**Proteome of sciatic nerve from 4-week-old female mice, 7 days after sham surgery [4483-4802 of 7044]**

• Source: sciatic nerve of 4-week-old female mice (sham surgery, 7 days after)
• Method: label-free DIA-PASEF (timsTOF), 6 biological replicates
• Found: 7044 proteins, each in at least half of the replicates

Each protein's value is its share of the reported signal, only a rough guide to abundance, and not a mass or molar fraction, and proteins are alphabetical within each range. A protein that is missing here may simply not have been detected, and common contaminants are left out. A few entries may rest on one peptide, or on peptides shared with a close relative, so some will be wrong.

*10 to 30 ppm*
• Alanine--tRNA ligase, mitochondrial (Aars2)
• Acyl-CoA-binding domain-containing protein 6 (Acbd6)
• Malonate--CoA ligase ACSF3, mitochondrial (Acsf3)
• Adenosine deaminase (Ada)
• Actin filament-associated protein 1 (Afap1)
• AFG1-like ATPase (Afg1l)
• Activator of 90 kDa heat shock protein ATPase homolog 2 (Ahsa2)
• A-kinase anchor protein 8-like (Akap8l)
• Mitochondrial 10-formyltetrahydrofolate dehydrogenase (Aldh1l2)
• Chitobiosyldiphosphodolichol beta-mannosyltransferase (Alg1)
• Alpha-1,2-mannosyltransferase ALG9 (Alg9)
• AMP deaminase 3 (Ampd3)
• Anaphase-promoting complex subunit 4 (Anapc4)
• Ankyrin repeat domain-containing protein 40 (Ankrd40)
• Serine/threonine-protein phosphatase 6 regulatory ankyrin repeat subunit B (Ankrd44)
• Ankyrin repeat domain-containing protein 46 (Ankrd46)
• Anthrax toxin receptor 1 (Antxr1)
• AP-3 complex subunit mu-2 (Ap3m2)
• Apolipoprotein C-I (Apoc1)
• ADP-ribosylation factor 2 (Arf2)
• ADP-ribosylation factor-related protein 1 (Arfrp1)
• Rho GTPase-activating protein 12 (Arhgap12)
• Rho GTPase-activating protein 5 (Arhgap5)
• Damage-control phosphatase ARMT1 (Armt1)
• Arrestin domain-containing protein 1 (Arrdc1)
• Atlastin-2 (Atl2)
• Ataxin-3 (Atxn3)
• Beta-1,4-glucuronyltransferase 1 (B4gat1)
• BCAS3 microtubule associated cell migration factor (Bcas3)
• Branched-chain alpha-ketoacid dehydrogenase kinase (Bckdk)
• Breakpoint cluster region protein (Bcr)
• Biogenesis of lysosome-related organelles complex 1 subunit 1 (Bloc1s1)
• Bone morphogenetic protein receptor type-2 (Bmpr2)
• BRCA1-associated protein (Brap)
• Lys-63-specific deubiquitinase BRCC36 (Brcc3)
• C2 domain-containing protein 2 (C2cd2)
• C2 domain-containing protein 5 (C2cd5)
• Carbonic anhydrase 4 (Ca4)
• Voltage-dependent L-type calcium channel subunit beta-3 (Cacnb3)
• Caskin-1 (Caskin1)
• Vacuolar fusion protein CCZ1 homolog (Ccz1)
• CD180 antigen (Cd180)
• Cyclin-dependent kinase 16 (Cdk16/Cdk17)
• Centrin-1 (Cetn1/Cetn2)
• Chondroadherin-like protein (Chadl)
• Calcium homeostasis endoplasmic reticulum protein (Cherp)
• Cholinephosphotransferase 1 (Chpt1)
• Chloride channel CLIC-like protein 1 (Clcc1)
• C-type lectin domain family 2 member L (Clec2l)
• Chloride intracellular channel protein 6 (Clic6)
• ATP-dependent clpX-like chaperone, mitochondrial (Clpx)
• Metal transporter CNNM3 (Cnnm3)
• Collagen alpha-1(XXVI) chain (Col26a1)
• 2-methoxy-6-polyprenyl-1,4-benzoquinol methylase, mitochondrial (Coq5)
• Heme A synthase COX15 (Cox15)
• Cytochrome c oxidase copper chaperone (Cox17)
• Cytochrome c oxidase assembly protein COX20, mitochondrial (Cox20)
• Carboxypeptidase B2 (Cpb2)
• Cellular retinoic acid-binding protein 1 (Crabp1)
• Protein CREG1 (Creg1)
• CREB-regulated transcription coactivator 1 (Crtc1)
• Casein kinase I isoform gamma-2 (Csnk1g2)
• Cytoplasmic tRNA 2-thiolation protein 2 (Ctu2)
• Cytochrome P450 2E1 (Cyp2e1)
• Disheveled-associated activator of morphogenesis 2 (Daam2)
• Diacylglycerol lipase-beta (Daglb)
• DCN1-like protein 2 (Dcun1d2)
• Protein DENND6A (Dennd6a)
• Diacylglycerol O-acyltransferase 1 (Dgat1)
• D-glutamate cyclase, mitochondrial (Dglucy)
• Short-chain dehydrogenase/reductase 3 (Dhrs3)
• ATP-dependent RNA helicase DHX30 (Dhx30)
• Distal membrane-arm assembly complex protein 1 (Dmac1)
• Dystrophia myotonica WD repeat-containing protein (Dmwd)
• Docking protein 2 (Dok2)
• Protein DOP1B (Dop1b)
• A-type potassium channel modulatory protein DPP6 (Dpp6)
• Dr1-associated corepressor (Drap1)
• Transcription factor COE1 (Ebf1/Ebf2/Ebf3/…)
• EEF1A lysine methyltransferase 1 (Eef1akmt1)
• EEIG family member 2 (Eeig2)
• Eukaryotic translation initiation factor 1A, X-chromosomal (Eif1ax)
• ELMO domain-containing protein 2 (Elmod2)
• Ectopic P granules protein 5 homolog (Epg5)
• Exosome complex component RRP46 (Exosc5)
• Exosome complex component MTR3 (Exosc6)
• Coagulation factor XIII B chain (F13b)
• Fatty acid desaturase 3 (Fads3)
• Oxaloacetate tautomerase FAHD1, mitochondrial (Fahd1)
• Protein FAM83F (Fam83f)
• F-box only protein 42 (Fbxo42)
• Ferredoxin-2, mitochondrial (Fdx2)
• Fermitin family homolog 1 (Fermt1/Fermt2)
• Fibroblast growth factor 13 (Fgf13)
• Acyl-coenzyme A diphosphatase FITM2 (Fitm2)
• FAD synthase (Flad1)
• Leucine-rich repeat transmembrane protein FLRT2 (Flrt2)
• N-acetylgalactosamine-6-sulfatase (Galns)
• Growth arrest-specific protein 2 (Gas2)
• Glycerophosphodiester phosphodiesterase 1 (Gde1)
• Alpha-galactosidase A (Gla)
• GPI-anchor transamidase component GPAA1 (Gpaa1)
• G-rich sequence factor 1 (Grsf1)
• Transcription initiation factor IIA subunit 2 (Gtf2a2)
• Holocytochrome c-type synthase (Hccs)
• Potassium/sodium hyperpolarization-activated cyclic nucleotide-gated channel 1 (Hcn1/Hcn2/Hcn4)
• Heparan-alpha-glucosaminide N-acetyltransferase (Hgsnat)
• Protein Hikeshi (Hikeshi)
• Heme oxygenase 1 (Hmox1)
• Homer protein homolog 3 (Homer3)
• Inhibitor of nuclear factor kappa-B kinase subunit beta (Ikbkb)
• Phosphatidylinositol 3,4,5-trisphosphate 5-phosphatase 1 (Inpp5d)
• Insulin receptor (Insr)
• Iron-sulfur cluster assembly 1 homolog, mitochondrial (Isca1)
• Iron-sulfur cluster assembly enzyme ISCU (Iscu)
• Pre-mRNA-splicing factor ISY1 homolog (Isy1)
• Integral membrane protein 2A (Itm2a)
• Inositol-tetrakisphosphate 1-kinase (Itpk1)
• Protein IWS1 homolog (Iws1)
• Junctional cadherin 5-associated protein (Jcad)
• Kazrin (Kazn)
• Kielin/chordin-like protein (Kcp)
• Kinesin-like protein KIF3C (Kif3c)
• Kelch-like protein 22 (Klhl22)
• Ribosomal biogenesis protein LAS1L (Las1l)
• Protein LBH (Lbh)
• Low-density lipoprotein receptor (Ldlr)
• Inner nuclear membrane protein Man1 (Lemd3)
• Leptin receptor gene-related protein (Leprot)
• Leucine-rich glioma-inactivated protein 1 (Lgi1)
• Leucine-rich repeat-containing protein 40 (Lrrc40)
• U6 snRNA-associated Sm-like protein LSm1 (Lsm1)
• Lymphocyte antigen 6C1 (Ly6c1)
• LysM and putative peptidoglycan-binding domain-containing protein 2 (Lysmd2)
• Protein MAL2 (Mal2)
• Mannosyl-oligosaccharide 1,2-alpha-mannosidase IB (Man1a2)
• Mitogen-activated protein kinase kinase kinase 5 (Map3k5)
• Mitogen-activated protein kinase kinase kinase kinase 5 (Map4k5)
• MAP/microtubule affinity-regulating kinase 3 (Mark3)
• Protein max (Max)
• Membrane-bound glycerophospholipid O-acyltransferase 1 (Mboat1)
• DNA replication licensing factor MCM2 (Mcm2)
• Tyrosine-protein kinase Mer (Mertk)
• Mesoderm-specific transcript protein (Mest)
• Protein-L-histidine N-pros-methyltransferase (Mettl9)
• Mitochondrial fission factor (Mff)
• Alpha-1,6-mannosyl-glycoprotein 2-beta-N-acetylglucosaminyltransferase (Mgat2)
• MHC class I-like protein MILL2 (Mill2)
• Misshapen-like kinase 1 (Mink1)
• E3 ubiquitin-protein ligase makorin-2 (Mkrn2)
• Malonyl-CoA decarboxylase, mitochondrial (Mlycd)
• Mocs2
• Mitochondrial inner membrane protein Mpv17 (Mpv17)
• Large ribosomal subunit protein mL39 (Mrpl39)
• Large ribosomal subunit protein mL46 (Mrpl46)
• Large ribosomal subunit protein uL29m (Mrpl47)
• Large ribosomal subunit protein mL62 (Mrpl58)
• Small ribosomal subunit protein mS23 (Mrps23)
• Small ribosomal subunit protein mS27 (Mrps27)
• RNA-binding protein Musashi homolog 2 (Msi2)
• Protein misato homolog 1 (Msto1)
• Protein MTSS 1 (Mtss1)
• Myosin-binding protein C, fast-type (Mybpc2)
• Arylamine N-acetyltransferase 2 (Nat2)
• Neutrophil cytosol factor 2 (Ncf2)
• Negative elongation factor B (Nelfb)
• Ribosome quality control complex subunit NEMF (Nemf)
• Nuclear factor of activated T-cells, cytoplasmic 2 (Nfatc2)
• COUP transcription factor 1 (Nr2f1/Nr2f2)
• Nucleoporin Nup37 (Nup37)
• Nuclear RNA export factor 1 (Nxf1)
• Protein OS-9 (Os9)
• Oxysterol-binding protein-related protein 11 (Osbpl11)
• Oxysterol-binding protein-related protein 6 (Osbpl6)
• Putative monooxygenase p33MONOX (P33monox)
• Protein-arginine deiminase type-4 (Padi4)
• Serine/threonine-protein kinase PAK 3 (Pak3)
• Peptidyl-glycine alpha-amidating monooxygenase (Pam)
• Inactive serine protease PAMR1 (Pamr1)
• 4'-phosphopantetheine phosphatase (Pank4)
• Poly(A) polymerase alpha (Papola)
• Progestin and adipoQ receptor family member 4 (Paqr4)
• Protein mono-ADP-ribosyltransferase PARP12 (Parp12)
• PRKC apoptosis WT1 regulator protein (Pawr)
• PCI domain-containing protein 2 (Pcid2)
• Protein-L-isoaspartate O-methyltransferase domain-containing protein 1 (Pcmtd1)
• Sister chromatid cohesion protein PDS5 homolog A (Pds5a)
• PDZ domain-containing protein 11 (Pdzd11)
• Inactive tyrosine-protein kinase PEAK1 (Peak1)
• Peroxisomal biogenesis factor 3 (Pex3)
• Peroxisomal targeting signal 1 receptor (Pex5)
• Prefoldin subunit 6 (Pfdn6)
• GPI inositol-deacylase (Pgap1)
• N-acetylmuramoyl-L-alanine amidase (Pglyrp2)
• Phosphorylase b kinase regulatory subunit beta (Phkb)
• 1-phosphatidylinositol 4,5-bisphosphate phosphodiesterase gamma-2 (Plcg2)
• Pleckstrin homology domain-containing family D member 1 (Plekhd1)
• Pleckstrin homology domain-containing family G member 5 (Plekhg5)
• Pleckstrin homology domain-containing family M member 2 (Plekhm2)
• Phospholipid scramblase 2 (Plscr2)
• Probable thioesterase PNKD (Pnkd)
• Patatin-like phospholipase domain-containing protein 2 (Pnpla2)
• Suppressor of SWI4 1 homolog (Ppan)
• Serine/threonine-protein phosphatase 2A 65 kDa regulatory subunit A beta isoform (Ppp2r1b)
• cAMP-dependent protein kinase catalytic subunit beta (Prkacb)
• Protein PRRC2A (Prrc2a)
• 26S proteasome non-ATPase regulatory subunit 10 (Psmd10)
• Polypyrimidine tract-binding protein 2 (Ptbp2)
• Inactive tyrosine-protein kinase 7 (Ptk7)
• Tyrosine-protein phosphatase non-receptor type 12 (Ptpn12)
• Receptor-type tyrosine-protein phosphatase delta (Ptprd/Ptprf/Ptprs)
• Pumilio homolog 1 (Pum1)
• PX domain-containing protein kinase-like protein (Pxk)
• Nicotinate-nucleotide pyrophosphorylase [carboxylating] (Qprt)
• Ras-related protein Rab-28 (Rab28)
• Rab9 effector protein with kelch motifs (Rabepk)
• Ral GTPase-activating protein subunit alpha-1 (Ralgapa1)
• Ras GTPase-activating protein 4 (Rasa4)
• RNA-binding protein 15 (Rbm15)
• Calcipressin-1 (Rcan1)
• RAB11-binding protein RELCH (Relch)
• Raftlin-2 (Rftn2)
• Mitochondrial Rho GTPase 2 (Rhot2)
• Ribonuclease H2 subunit A (Rnaseh2a)
• E3 ubiquitin-protein ligase RNF25 (Rnf25)
• Replication protein A 14 kDa subunit (Rpa3)
• Ribosomal protein S6 kinase alpha-2 (Rps6ka2)
• Ribosomal protein S6 kinase beta-1 (Rps6kb1)
• Regulatory-associated protein of mTOR (Rptor)
• RUS family member 1 (Rusf1)
• RWD domain-containing protein 4 (Rwdd4)
• SAM domain-containing protein SAMSN-1 (Samsn1/Sash1)
• Scavenger receptor class A member 3 (Scara3)
• Scavenger receptor class B member 1 (Scarb1)
• Selenocysteine lyase (Scly)
• SCY1-like protein 2 (Scyl2)
• Syndecan-4 (Sdc4)
• Semaphorin-6D (Sema6d)
• Leukocyte elastase inhibitor B (Serpinb1b)
• Secreted frizzled-related sequence protein 4 (Sfrp4)
• Sphingosine-1-phosphate phosphatase 1 (Sgpp1)
• SH3 domain-binding glutamic acid-rich-like protein 2 (Sh3bgrl2)
• SHC-transforming protein 1 (Shc1)
• Leucine-rich repeat protein SHOC-2 (Shoc2)
• Serine/threonine-protein kinase SIK3 (Sik3)
• Nucleotide exchange factor SIL1 (Sil1)
• Mitochondrial adenyl nucleotide antiporter SLC25A25 (Slc25a25)
• Long-chain fatty acid transport protein 3 (Slc27a3)
• Solute carrier family 41 member 3 (Slc41a3)
• Large neutral amino acids transporter small subunit 3 (Slc43a1)
• Sodium- and chloride-dependent taurine transporter (Slc6a6)
• Slit homolog 3 protein (Slit3)
• Sphingomyelin phosphodiesterase 3 (Smpd3)
• Sphingomyelin phosphodiesterase 4 (Smpd4)
• Spermine synthase (Sms)
• Sorting nexin-32 (Snx32/Snx6)
• Transcription factor SOX-10 (Sox10)
• Nuclear autoantigen Sp-100 (Sp100)
• SPARC-like protein 1 (Sparcl1)
• Cytospin-B (Specc1)
• SPRY domain-containing protein 4 (Spryd4)
• Squalene monooxygenase (Sqle)
• Polyprenal reductase (Srd5a3)
• SRSF protein kinase 2 (Srpk2)
• Soluble scavenger receptor cysteine-rich domain-containing protein SSC5D (Ssc5d)
• Signal transducer and activator of transcription 5B (Stat5b)
• Syntaxin-17 (Stx17)
• Surfeit locus protein 6 (Surf6)
• Synaptotagmin-2 (Syt2)
• Transforming acidic coiled-coil-containing protein 2 (Tacc2)
• Transmembrane anterior posterior transformation protein 1 (Tapt1)
• Threonine--tRNA ligase 2, cytoplasmic (Tars3)
• Deoxyribonuclease TATDN1 (Tatdn1)
• TBC1 domain family member 10A (Tbc1d10a)
• TBC1 domain family member 23 (Tbc1d23)
• TBC1 domain family member 24 (Tbc1d24)
• TBC1 domain family member 8B (Tbc1d8b)
• F-box-like/WD repeat-containing protein TBL1XR1 (Tbl1xr1)
• Dual specificity testis-specific protein kinase 2 (Tesk2)
• Testis-expressed protein 2 (Tex2)
• Transforming growth factor beta-1-induced transcript 1 protein (Tgfb1i1)
• Threonine synthase-like 1 (Thnsl1)
• Thyroid hormone-inducible hepatic protein (Thrsp)
• Thymocyte nuclear protein 1 (Thyn1)
• Mitochondrial import inner membrane translocase subunit Tim17-B (Timm17b)
• Mitochondrial import inner membrane translocase subunit Tim9 (Timm9)
• Transmembrane protein 126A (Tmem126a)
• Transmembrane protein 168 (Tmem168)
• Transmembrane protein 41B (Tmem41b)
• Torsin-1A (Tor1a)
• TraB domain-containing protein (Trabd)
• Trafficking protein particle complex subunit 13 (Trappc13)
• Trafficking protein particle complex subunit 9 (Trappc9)
• Tripartite motif-containing protein 16 (Trim16)
• E3 ubiquitin-protein ligase TRIM56 (Trim56)
• Thyroid receptor-interacting protein 6 (Trip6)
• Tetraspanin-9 (Tspan9)
• Tubulin alpha chain-like 3 (Tubal3)
• Dolichyl-diphosphooligosaccharide--protein glycosyltransferase subunit TUSC3 (Tusc3)
• Ubiquitin-conjugating enzyme E2 A (Ube2a)
• E3 ubiquitin-protein ligase UBR2 (Ubr2)
• UBX domain-containing protein 7 (Ubxn7)
• Protein unc-93 homolog B1 (Unc93b1)
• Uroporphyrinogen-III synthase (Uros)
• Ubiquitin carboxyl-terminal hydrolase 25 (Usp25)
• USP6 N-terminal-like protein (Usp6nl)
• Tubulinyl-Tyr carboxypeptidase 1 (Vash1)
• Proto-oncogene vav (Vav1)
• Vitrin (Vit)
• Vitamin K epoxide reductase complex subunit 1 (Vkorc1)
• Vitamin K epoxide reductase complex subunit 1-like protein 1 (Vkorc1l1)
• Pantetheinase (Vnn1)
• Vacuolar protein sorting-associated protein 41 homolog (Vps41)
• WD repeat-containing protein 47 (Wdr47)
• XK-related protein 6 (Xkr6)
• Exportin-4 (Xpo4)
• X-ray repair cross-complementing protein 6 (Xrcc6)
• YTH domain-containing family protein 3 (Ythdf3)
• Transcriptional repressor protein YY1 (Yy1)
• Zinc finger CCHC domain-containing protein 24 (Zcchc24)